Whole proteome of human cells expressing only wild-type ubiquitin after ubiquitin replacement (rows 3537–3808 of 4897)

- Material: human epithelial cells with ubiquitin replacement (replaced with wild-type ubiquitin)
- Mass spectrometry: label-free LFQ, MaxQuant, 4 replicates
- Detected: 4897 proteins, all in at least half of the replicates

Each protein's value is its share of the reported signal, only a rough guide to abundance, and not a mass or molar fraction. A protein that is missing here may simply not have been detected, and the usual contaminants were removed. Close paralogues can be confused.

CDC34 (Ubiquitin-conjugating enzyme E2 R1) [P49427]: 10 ppm; KIF3B (Kinesin-like protein KIF3B) [O15066]: 10 ppm; PHF6 (PHD finger protein 6) [Q8IWS0]: 10 ppm; ODAD4 (Outer dynein arm-docking complex subunit 4) [Q96NG3]: 10 ppm; FKBP9 (Peptidyl-prolyl cis-trans isomerase FKBP9) [O95302]: 10 ppm; HOOK3 (Protein Hook homolog 3) [Q86VS8]: 10 ppm; UBE4A (Ubiquitin conjugation factor E4 A) [Q14139]: 10 ppm; KCTD5 (BTB/POZ domain-containing protein KCTD5) [Q9NXV2]: 10 ppm; NMI (N-myc-interactor) [Q13287]: 10 ppm; FBXO22 (F-box only protein 22) [Q8NEZ5]: 10 ppm; SRA1 (Steroid receptor RNA activator 1) [Q9HD15]: 10 ppm; MAN2A1 (Alpha-mannosidase 2) [Q16706]: 10 ppm; CDC45 (Cell division control protein 45 homolog) [O75419]: 10 ppm; ADISSP (Adipose-secreted signaling protein) [Q9GZN8]: 10 ppm; NDUFAF3 (NADH dehydrogenase [ubiquinone] 1 alpha subcomplex assembly factor 3) [Q9BU61]: 10 ppm; VMP1 (Vacuole membrane protein 1) [Q96GC9]: 10 ppm; DPP9 (Dipeptidyl peptidase 9) [Q86TI2]: 10 ppm; NDUFAF7 (Protein arginine methyltransferase NDUFAF7, mitochondrial) [Q7L592]: 10 ppm; FAM114A1 (Protein NOXP20) [Q8IWE2]: 10 ppm; SNX15 (Sorting nexin-15) [Q9NRS6]: 10 ppm; MYORG (Myogenesis-regulating glycosidase) [Q6NSJ0]: 10 ppm; SCYL2 (SCY1-like protein 2) [Q6P3W7]: 10 ppm; TSR2 (Pre-rRNA-processing protein TSR2 homolog) [Q969E8]: 10 ppm; CRELD2 (Protein disulfide isomerase CRELD2) [Q6UXH1]: 10 ppm; SIRT6 (NAD-dependent protein deacylase sirtuin-6) [Q8N6T7]: 10 ppm; RBM33 (RNA-binding protein 33) [Q96EV2]: 10 ppm; MAPRE3 (Microtubule-associated protein RP/EB family member 3) [Q9UPY8]: 10 ppm.
CRMP1 (Dihydropyrimidinase-related protein 1) [Q14194]: 10 ppm; MCCC1 (Methylcrotonoyl-CoA carboxylase subunit alpha, mitochondrial) [Q96RQ3]: 10 ppm; NKAP/NKAPL (NF-kappa-B-activating protein) [Q8N5F7]: 10 ppm; SDHD (Succinate dehydrogenase [ubiquinone] cytochrome b small subunit, mitochondrial) [O14521]: 10 ppm; TRIM26 (Tripartite motif-containing protein 26) [Q12899]: 10 ppm; CD274 (Programmed cell death 1 ligand 1) [Q9NZQ7]: 10 ppm; NAA40 (N-alpha-acetyltransferase 40) [Q86UY6]: 10 ppm; DNASE2 (Deoxyribonuclease-2-alpha) [O00115]: 10 ppm; POLG (DNA polymerase subunit gamma-1) [P54098]: 10 ppm; HRAS (GTPase HRas) [P01112]: 10 ppm; LGALS8 (Galectin-8) [O00214]: 10 ppm; STK11IP (Serine/threonine-protein kinase 11-interacting protein) [Q8N1F8]: 9.9 ppm; DYNC1LI2 (Cytoplasmic dynein 1 light intermediate chain 2) [O43237]: 9.9 ppm; FUCA2 (Plasma alpha-L-fucosidase) [Q9BTY2]: 9.9 ppm; USP24 (Ubiquitin carboxyl-terminal hydrolase 24) [Q9UPU5]: 9.8 ppm; PCLAF (PCNA-associated factor) [Q15004]: 9.8 ppm; LCP1 (Plastin-2) [P13796]: 9.8 ppm; ZC3HC1 (Zinc finger C3HC-type protein 1) [Q86WB0]: 9.8 ppm; SLC9A1 (Sodium/hydrogen exchanger 1) [P19634]: 9.8 ppm; PAWR (PRKC apoptosis WT1 regulator protein) [Q96IZ0]: 9.8 ppm; RND3 (Rho-related GTP-binding protein RhoE) [P61587]: 9.8 ppm; POLG2 (DNA polymerase subunit gamma-2) [Q9UHN1]: 9.8 ppm; PKN2 (Serine/threonine-protein kinase N2) [Q16513]: 9.8 ppm; PRRC2B (Protein PRRC2B) [Q5JSZ5]: 9.8 ppm; AGPAT5 (1-acyl-sn-glycerol-3-phosphate acyltransferase epsilon) [Q9NUQ2]: 9.8 ppm; POP7 (Ribonuclease P protein subunit p20) [O75817]: 9.7 ppm; SQOR (Sulfide:quinone oxidoreductase, mitochondrial) [Q9Y6N5]: 9.7 ppm.
SCFD2 (Sec1 family domain-containing protein 2) [Q8WU76]: 9.7 ppm; TM9SF1 (Transmembrane 9 superfamily member 1) [O15321]: 9.7 ppm; AFG2A (ATPase family gene 2 protein homolog A) [Q8NB90]: 9.7 ppm; TXLNG (Gamma-taxilin) [Q9NUQ3]: 9.7 ppm; MPV17 (Mitochondrial inner membrane protein Mpv17) [P39210]: 9.7 ppm; PARL (Presenilin-associated rhomboid-like protein, mitochondrial) [Q9H300]: 9.7 ppm; GOLM1 (Golgi membrane protein 1) [Q8NBJ4]: 9.7 ppm; MAP3K20 (Mitogen-activated protein kinase kinase kinase 20) [Q9NYL2]: 9.6 ppm; EIF2AK4 (eIF-2-alpha kinase GCN2) [Q9P2K8]: 9.6 ppm; BCKDHA (2-oxoisovalerate dehydrogenase subunit alpha, mitochondrial) [P12694]: 9.6 ppm; MED18 (Mediator of RNA polymerase II transcription subunit 18) [Q9BUE0]: 9.6 ppm; MRPL34 (Large ribosomal subunit protein bL34m) [Q9BQ48]: 9.6 ppm; CISD3 (CDGSH iron-sulfur domain-containing protein 3, mitochondrial) [P0C7P0]: 9.6 ppm; GMDS (GDP-mannose 4,6 dehydratase) [O60547]: 9.6 ppm; CNOT10 (CCR4-NOT transcription complex subunit 10) [Q9H9A5]: 9.6 ppm; NUDT11/NUDT10 (Diphosphoinositol polyphosphate phosphohydrolase 3-beta) [Q96G61]: 9.6 ppm; PARP4 (Protein mono-ADP-ribosyltransferase PARP4) [Q9UKK3]: 9.6 ppm; ARMT1 (Damage-control phosphatase ARMT1) [Q9H993]: 9.6 ppm; TBC1D10A (TBC1 domain family member 10A) [Q9BXI6]: 9.5 ppm; SEMA7A (Semaphorin-7A) [O75326]: 9.5 ppm; CREG1 (Protein CREG1) [O75629]: 9.5 ppm; RAB22A (Ras-related protein Rab-22A) [Q9UL26]: 9.5 ppm; PLSCR1 (Phospholipid scramblase 1) [O15162]: 9.5 ppm; NIPSNAP3A (Protein NipSnap homolog 3A) [Q9UFN0]: 9.4 ppm; MRPL54 (Large ribosomal subunit protein mL54) [Q6P161]: 9.4 ppm; IFI35 (Interferon-induced 35 kDa protein) [P80217]: 9.4 ppm; NOTCH3 (Neurogenic locus notch homolog protein 3) [Q9UM47]: 9.4 ppm.
INTS7 (Integrator complex subunit 7) [Q9NVH2]: 9.4 ppm; CLU (Clusterin) [P10909]: 9.4 ppm; RPUSD2 (Pseudouridylate synthase RPUSD2) [Q8IZ73]: 9.4 ppm; ARIH1 (E3 ubiquitin-protein ligase ARIH1) [Q9Y4X5]: 9.4 ppm; FNTA (Protein farnesyltransferase/geranylgeranyltransferase type-1 subunit alpha) [P49354]: 9.4 ppm; GOLGA3 (Golgin subfamily A member 3) [Q08378]: 9.3 ppm; AAGAB (Alpha- and gamma-adaptin-binding protein p34) [Q6PD74]: 9.3 ppm; KLC2 (Kinesin light chain 2) [Q9H0B6]: 9.3 ppm; PINX1/SOX7 (PIN2/TERF1-interacting telomerase inhibitor 1) [Q96BK5]: 9.3 ppm; RSL24D1 (Probable ribosome biogenesis protein RLP24) [Q9UHA3]: 9.2 ppm; STX16 (Syntaxin-16) [O14662]: 9.2 ppm; UGT8 (2-hydroxyacylsphingosine 1-beta-galactosyltransferase) [Q16880]: 9.2 ppm; GPAA1 (GPI-anchor transamidase component GPAA1) [O43292]: 9.2 ppm; TMEM167A (Protein kish-A) [Q8TBQ9]: 9.2 ppm; MAD2L1 (Mitotic spindle assembly checkpoint protein MAD2A) [Q13257]: 9.2 ppm; WRNIP1 (ATPase WRNIP1) [Q96S55]: 9.2 ppm; ZNF787 (Zinc finger protein 787) [Q6DD87]: 9.2 ppm; ERI1 (3'-5' exoribonuclease 1) [Q8IV48]: 9.2 ppm; METTL13 (eEF1A lysine and N-terminal methyltransferase) [Q8N6R0]: 9.2 ppm; GOLGA7 (Golgin subfamily A member 7) [Q7Z5G4]: 9.2 ppm; PNPLA6 (Patatin-like phospholipase domain-containing protein 6) [Q8IY17]: 9.1 ppm; CLP1 (Polyribonucleotide 5'-hydroxyl-kinase Clp1) [Q92989]: 9.1 ppm; LMAN2L (VIP36-like protein) [Q9H0V9]: 9.1 ppm; GATC (Glutamyl-tRNA(Gln) amidotransferase subunit C, mitochondrial) [O43716]: 9.1 ppm; MICAL2 ([F-actin]-monooxygenase MICAL2) [O94851]: 9.1 ppm; GRPEL2 (GrpE protein homolog 2, mitochondrial) [Q8TAA5]: 9 ppm; TCF25 (Ribosome quality control complex subunit TCF25) [Q9BQ70]: 9 ppm.
UBXN7 (UBX domain-containing protein 7) [O94888]: 9 ppm; VARS2 (Valine--tRNA ligase, mitochondrial) [Q5ST30]: 9 ppm; PEX5 (Peroxisomal targeting signal 1 receptor) [P50542]: 9 ppm; RAD51C (DNA repair protein RAD51 homolog 3) [O43502]: 9 ppm; TAF4 (Transcription initiation factor TFIID subunit 4) [O00268]: 9 ppm; CBX2 (Chromobox protein homolog 2) [Q14781]: 8.9 ppm; PDCD10 (Programmed cell death protein 10) [Q9BUL8]: 8.9 ppm; FBXO11 (F-box only protein 11) [Q86XK2]: 8.9 ppm; SRGAP2 (SLIT-ROBO Rho GTPase-activating protein 2) [O75044]: 8.9 ppm; TRMT2A (tRNA (uracil-5-)-methyltransferase homolog A) [Q8IZ69]: 8.9 ppm; CAPZA2 (F-actin-capping protein subunit alpha-2) [P47755]: 8.9 ppm; EIF4E2 (Eukaryotic translation initiation factor 4E type 2) [O60573]: 8.9 ppm; DMAP1 (DNA methyltransferase 1-associated protein 1) [Q9NPF5]: 8.9 ppm; LZIC (Protein LZIC) [Q8WZA0]: 8.9 ppm; MLLT1 (Protein ENL) [Q03111]: 8.9 ppm; RAB32 (Ras-related protein Rab-32) [Q13637]: 8.9 ppm; SDCBP (Syntenin-1) [O00560]: 8.9 ppm; TFCP2 (Alpha-globin transcription factor CP2) [Q12800]: 8.9 ppm; JUN (Transcription factor Jun) [P05412]: 8.9 ppm; SLC6A6 (Sodium- and chloride-dependent taurine transporter) [P31641]: 8.8 ppm; PLA2G15 (Lysosomal phospholipase A and acyltransferase) [Q8NCC3]: 8.8 ppm; TOPBP1 (DNA topoisomerase 2-binding protein 1) [Q92547]: 8.8 ppm; TMEM132A (Transmembrane protein 132A) [Q24JP5]: 8.8 ppm; NUP42 (Nucleoporin NUP42) [O15504]: 8.8 ppm; MAN1B1 (Endoplasmic reticulum mannosyl-oligosaccharide 1,2-alpha-mannosidase) [Q9UKM7]: 8.8 ppm; RAB27A (Ras-related protein Rab-27A) [P51159]: 8.8 ppm; NDUFS7 (NADH dehydrogenase [ubiquinone] iron-sulfur protein 7, mitochondrial) [O75251]: 8.8 ppm.
EXT2 (Exostosin-2) [Q93063]: 8.8 ppm; PEX19 (Peroxisomal biogenesis factor 19) [P40855]: 8.8 ppm; ARL6IP4 (ADP-ribosylation factor-like protein 6-interacting protein 4) [Q66PJ3]: 8.8 ppm; MAD2L2 (Mitotic spindle assembly checkpoint protein MAD2B) [Q9UI95]: 8.8 ppm; HSD17B8 ((3R)-3-hydroxyacyl-CoA dehydrogenase) [Q92506]: 8.8 ppm; BDH1 (D-beta-hydroxybutyrate dehydrogenase, mitochondrial) [Q02338]: 8.8 ppm; KNL1 (Outer kinetochore KNL1 complex subunit KNL1) [Q8NG31]: 8.7 ppm; RWDD4 (RWD domain-containing protein 4) [Q6NW29]: 8.7 ppm; COPS7B (COP9 signalosome complex subunit 7b) [Q9H9Q2]: 8.7 ppm; SHOC2 (Leucine-rich repeat protein SHOC-2) [Q9UQ13]: 8.7 ppm; NSMCE1 (Non-structural maintenance of chromosomes element 1 homolog) [Q8WV22]: 8.7 ppm; KDELR1/KDELR2 (ER lumen protein-retaining receptor 1) [P24390]: 8.7 ppm; TIA1 (Cytotoxic granule associated RNA binding protein TIA1) [P31483]: 8.7 ppm; CCNA2 (Cyclin-A2) [P20248]: 8.7 ppm; BRD8 (Bromodomain-containing protein 8) [Q9H0E9]: 8.7 ppm; TOR4A (Torsin-4A) [Q9NXH8]: 8.6 ppm; MCRS1 (Microspherule protein 1) [Q96EZ8]: 8.6 ppm, detected in 3 of 4; POMK (Protein O-mannose kinase) [Q9H5K3]: 8.6 ppm; SMC6 (Structural maintenance of chromosomes protein 6) [Q96SB8]: 8.6 ppm; POMP (Proteasome maturation protein) [Q9Y244]: 8.6 ppm; ZNF106 (Zinc finger protein 106) [Q9H2Y7]: 8.6 ppm; ERLEC1 (Endoplasmic reticulum lectin 1) [Q96DZ1]: 8.6 ppm; SPARC (SPARC) [P09486]: 8.6 ppm; FLVCR1 (Choline/ethanolamine transporter FLVCR1) [Q9Y5Y0]: 8.6 ppm; HAGH (Hydroxyacylglutathione hydrolase, mitochondrial) [Q16775]: 8.6 ppm; GLRX (Glutaredoxin-1) [P35754]: 8.6 ppm; MCM3AP (Germinal-center associated nuclear protein) [O60318]: 8.5 ppm.
COG7 (Conserved oligomeric Golgi complex subunit 7) [P83436]: 8.5 ppm; SELENOF (Selenoprotein F) [O60613]: 8.5 ppm; CMC1 (COX assembly mitochondrial protein homolog) [Q7Z7K0]: 8.5 ppm; UCHL5 (Ubiquitin carboxyl-terminal hydrolase isozyme L5) [Q9Y5K5]: 8.5 ppm; POLE2 (DNA polymerase epsilon subunit 2) [P56282]: 8.5 ppm; TTC27 (Tetratricopeptide repeat protein 27) [Q6P3X3]: 8.5 ppm; VPS13C (Intermembrane lipid transfer protein VPS13C) [Q709C8]: 8.5 ppm; TRIP4 (Activating signal cointegrator 1) [Q15650]: 8.4 ppm; EXOC3 (Exocyst complex component 3) [O60645]: 8.4 ppm; NME6 (Nucleoside diphosphate kinase 6) [O75414]: 8.4 ppm; JMJD1C (Probable JmjC domain-containing histone demethylation protein 2C) [Q15652]: 8.4 ppm; REEP6 (Receptor expression-enhancing protein 6) [Q96HR9]: 8.4 ppm; MRFAP1 (MORF4 family-associated protein 1) [Q9Y605]: 8.4 ppm; CWF19L1 (CWF19-like protein 1) [Q69YN2]: 8.4 ppm; CHST14 (Carbohydrate sulfotransferase 14) [Q8NCH0]: 8.4 ppm; LSM14A (Protein LSM14 homolog A) [Q8ND56]: 8.4 ppm; CLK1 (Dual specificity protein kinase CLK1) [P49759]: 8.4 ppm; ZNF516 (Zinc finger protein 516) [Q92618]: 8.4 ppm; COMMD2 (COMM domain-containing protein 2) [Q86X83]: 8.3 ppm; GABPA (GA-binding protein alpha chain) [Q06546]: 8.3 ppm; PRPF39 (Pre-mRNA-processing factor 39) [Q86UA1]: 8.3 ppm; USP38 (Ubiquitin carboxyl-terminal hydrolase 38) [Q8NB14]: 8.3 ppm; ATP6V1H (V-type proton ATPase subunit H) [Q9UI12]: 8.3 ppm; FAM32A (Protein FAM32A) [Q9Y421]: 8.3 ppm; TERF1 (Telomeric repeat-binding factor 1) [P54274]: 8.3 ppm; ATP6V1D (V-type proton ATPase subunit D) [Q9Y5K8]: 8.3 ppm; RFX1 (MHC class II regulatory factor RFX1) [P22670]: 8.3 ppm.
WDR76 (WD repeat-containing protein 76) [Q9H967]: 8.3 ppm; ATRIP (ATR-interacting protein) [Q8WXE1]: 8.3 ppm; CD99 (CD99 antigen) [P14209]: 8.3 ppm; SZRD1 (SUZ RNA-binding domain-containing) [Q7Z422]: 8.3 ppm; MT-ND4 (NADH-ubiquinone oxidoreductase chain 4) [P03905]: 8.3 ppm; PARS2 (Probable proline--tRNA ligase, mitochondrial) [Q7L3T8]: 8.3 ppm; ZPR1 (Zinc finger protein ZPR1) [O75312]: 8.3 ppm; PTER (N-acetyltaurine hydrolase) [Q96BW5]: 8.2 ppm; ENPP4 (Bis(5'-adenosyl)-triphosphatase ENPP4) [Q9Y6X5]: 8.2 ppm; DRG2 (Developmentally-regulated GTP-binding protein 2) [P55039]: 8.2 ppm; MIA3 (Transport and Golgi organization protein 1 homolog) [Q5JRA6]: 8.2 ppm; GAPVD1 (GTPase-activating protein and VPS9 domain-containing protein 1) [Q14C86]: 8.2 ppm; CCDC88B (Coiled-coil domain-containing protein 88B) [A6NC98]: 8.2 ppm; LENG8 (Leukocyte receptor cluster member 8) [Q96PV6]: 8.2 ppm; CENPX (Centromere protein X) [A8MT69]: 8.2 ppm; ABHD12 (Lysophosphatidylserine lipase ABHD12) [Q8N2K0]: 8.2 ppm; CASP3 (Caspase-3) [P42574]: 8.2 ppm; TAP1 (Antigen peptide transporter 1) [Q03518]: 8.2 ppm; GCSH (Glycine cleavage system H protein, mitochondrial) [P23434]: 8.2 ppm; SPC25 (Kinetochore protein Spc25) [Q9HBM1]: 8.2 ppm; PPM1D (Protein phosphatase 1D) [O15297]: 8.1 ppm; NGRN (Neugrin) [Q9NPE2]: 8.1 ppm; TPRKB (EKC/KEOPS complex subunit TPRKB) [Q9Y3C4]: 8.1 ppm; TP53I3 (Quinone oxidoreductase PIG3) [Q53FA7]: 8.1 ppm; CYSTM1 (Cysteine-rich and transmembrane domain-containing protein 1) [Q9H1C7]: 8.1 ppm; THUMPD3 (tRNA (guanine(6)-N(2))-methyltransferase THUMP3) [Q9BV44]: 8.1 ppm; RSAD1 (Radical S-adenosyl methionine domain-containing protein 1, mitochondrial) [Q9HA92]: 8 ppm.
CGGBP1 (CGG triplet repeat-binding protein 1) [Q9UFW8]: 8 ppm; SETD2 (Histone-lysine N-methyltransferase SETD2) [Q9BYW2]: 8 ppm; FMR1 (Fragile X messenger ribonucleoprotein 1) [Q06787]: 8 ppm; UBASH3B (Ubiquitin-associated and SH3 domain-containing protein B) [Q8TF42]: 8 ppm; INTS5 (Integrator complex subunit 5) [Q6P9B9]: 8 ppm; FLAD1 (FAD synthase) [Q8NFF5]: 8 ppm; KIRREL1 (Kin of IRRE-like protein 1) [Q96J84]: 8 ppm; METTL2B (tRNA N(3)-cytidine methyltransferase METTL2B) [Q6P1Q9]: 8 ppm; AKAP17A (A-kinase anchor protein 17A) [Q02040]: 8 ppm; EYA3 (Protein phosphatase EYA3) [Q99504]: 8 ppm; NOVA2 (RNA-binding protein Nova-2) [Q9UNW9]: 7.9 ppm; FNBP1L (Formin-binding protein 1-like) [Q5T0N5]: 7.9 ppm; SV2A (Synaptic vesicle glycoprotein 2A) [Q7L0J3]: 7.9 ppm; BCKDK (Branched-chain alpha-ketoacid dehydrogenase kinase) [O14874]: 7.9 ppm; COX15 (Heme A synthase COX15) [Q7KZN9]: 7.9 ppm; ATG7 (Ubiquitin-like modifier-activating enzyme ATG7) [O95352]: 7.9 ppm; GCLC (Glutamate--cysteine ligase catalytic subunit) [P48506]: 7.9 ppm; FIBP (Acidic fibroblast growth factor intracellular-binding protein) [O43427]: 7.9 ppm; SLC33A1 (Acetyl-coenzyme A transporter 1) [O00400]: 7.9 ppm; RSPRY1 (RING finger and SPRY domain-containing protein 1) [Q96DX4]: 7.8 ppm; UIMC1 (BRCA1-A complex subunit RAP80) [Q96RL1]: 7.8 ppm; ZNF451 (E3 SUMO-protein ligase ZNF451) [Q9Y4E5]: 7.8 ppm; HERPUD1 (Homocysteine-responsive endoplasmic reticulum-resident ubiquitin-like domain member 1 protein) [Q15011]: 7.8 ppm; TRIP11 (Thyroid receptor-interacting protein 11) [Q15643]: 7.8 ppm; VCF1 (Protein VCF1) [Q969W3]: 7.8 ppm; GLE1 (mRNA export factor GLE1) [Q53GS7]: 7.8 ppm; NT5DC3 (5'-nucleotidase domain-containing protein 3) [Q86UY8]: 7.8 ppm.
HIGD1A (HIG1 domain family member 1A, mitochondrial) [Q9Y241]: 7.8 ppm; PGLS (6-phosphogluconolactonase) [O95336]: 7.8 ppm; HS1BP3 (HCLS1-binding protein 3) [Q53T59]: 7.7 ppm; STRIP1 (Striatin-interacting protein 1) [Q5VSL9]: 7.7 ppm; SH3BGRL (Adapter SH3BGRL) [O75368]: 7.7 ppm; RPE/RPEL1 (Ribulose-phosphate 3-epimerase) [Q96AT9]: 7.7 ppm; ELL (RNA polymerase II elongation factor ELL) [P55199]: 7.7 ppm; SNRNP27 (U4/U6.U5 small nuclear ribonucleoprotein 27 kDa protein) [Q8WVK2]: 7.7 ppm; MON2 (Protein MON2 homolog) [Q7Z3U7]: 7.7 ppm; NCBP2 (Nuclear cap-binding protein subunit 2) [P52298]: 7.7 ppm; UBA5 (Ubiquitin-like modifier-activating enzyme 5) [Q9GZZ9]: 7.6 ppm; ALG5 (Dolichyl-phosphate beta-glucosyltransferase) [Q9Y673]: 7.6 ppm; SMAD3 (Mothers against decapentaplegic homolog 3) [P84022]: 7.6 ppm; LAMC2 (Laminin subunit gamma-2) [Q13753]: 7.6 ppm; TMEM63B (Mechanosensitive cation channel TMEM63B) [Q5T3F8]: 7.6 ppm; FRMD6 (FERM domain-containing protein 6) [Q96NE9]: 7.6 ppm; GPR107 (Protein GPR107) [Q5VW38]: 7.6 ppm; COG1 (Conserved oligomeric Golgi complex subunit 1) [Q8WTW3]: 7.6 ppm; PNISR (Arginine/serine-rich protein PNISR) [Q8TF01]: 7.6 ppm; LRCH3 (DISP complex protein LRCH3) [Q96II8]: 7.6 ppm; SLC39A10 (Zinc transporter ZIP10) [Q9ULF5]: 7.6 ppm; PSPH (Phosphoserine phosphatase) [P78330]: 7.5 ppm; BUD13 (BUD13 homolog) [Q9BRD0]: 7.5 ppm; GTSE1 (G2 and S phase-expressed protein 1) [Q9NYZ3]: 7.5 ppm; SKA3 (Spindle and kinetochore-associated protein 3) [Q8IX90]: 7.5 ppm; SLU7 (Pre-mRNA-splicing factor SLU7) [O95391]: 7.5 ppm; WDR45B (WD repeat domain phosphoinositide-interacting protein 3) [Q5MNZ6]: 7.5 ppm.
C12orf57 (Protein C10) [Q99622]: 7.5 ppm; HMBS (Porphobilinogen deaminase) [P08397]: 7.5 ppm.